Title: TG 53:7

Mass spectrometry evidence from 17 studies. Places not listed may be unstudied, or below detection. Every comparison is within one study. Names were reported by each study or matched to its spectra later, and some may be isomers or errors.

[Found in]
• blood plasma (Homo sapiens); 5 studies
• liver (Mus musculus); 3 studies
• blood serum (Homo sapiens); 2 studies
• sciatic nerve (Mus musculus); 2 studies
• subcutaneous adipose tissue (Homo sapiens); 1 study
• kidney (Mus musculus); 1 study
• retina (Mus musculus); 1 study
• blood plasma (Mus musculus); 1 study
• supraspinatus muscle (Rattus norvegicus); 1 study
• colon (Rattus norvegicus); 1 study
• intestinal neoplasm (Rattus norvegicus); 1 study
• liver (Rattus norvegicus); 1 study
• blood serum (Rattus norvegicus); 1 study

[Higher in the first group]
• colon of rats; fish oil vs control: 2.9× (n=3)
• colon of rats; fish oil vs no fish oil, both with AOM: 22× (n=3)
• liver of adult male C57BL/6 mice; maternal high-fat diet vs maternal control diet, offspring on control diet: 3.4× (n=5)
• liver of adult male C57BL/6 mice; high-fat diet for mother and offspring vs control diet for both: 9.9× (n=4)
• liver of adult male C57BL/6 mice; high-fat diet for mother and offspring vs control diet for both, in macrophage Hif1a knockout: 6× (n=5)
• sciatic nerve of mice; db/db diabetic vs db/m control: 2.1× (n=10)

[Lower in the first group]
• colon of rats; AOM vs control: 7.3× (n=3)
• liver of adult male C57BL/6 mice; macrophage Hif1a knockout vs wild type, maternal high-fat diet and control diet for offspring: 3.8× (n=5)